## Danio rerio Galactocerebrosidase (galc)

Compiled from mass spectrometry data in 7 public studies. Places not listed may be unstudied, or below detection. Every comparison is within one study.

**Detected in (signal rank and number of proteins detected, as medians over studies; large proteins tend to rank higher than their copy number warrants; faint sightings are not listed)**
• gastrointestinal tract  rank 180 of 1700 (1 study)
• embryo  rank 2200 of 5700 (2 studies, 1900 to 2500)
• liver  rank 2500 of 5200 (1 study)
• larval trunk  rank 3000 of 5700 (1 study)
• larva  rank 3100 of 6000 (1 study)

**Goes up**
• day 28 (late stationary phase) vs day 4 (early exponential phase) — zebrafish PAC2 embryonic cell line cultured cells — 2.3x (n=3)
• day 18 (early stationary phase) vs day 7 (mid-exponential phase) — zebrafish PAC2 embryonic cell line cultured cells — 2x (n=3)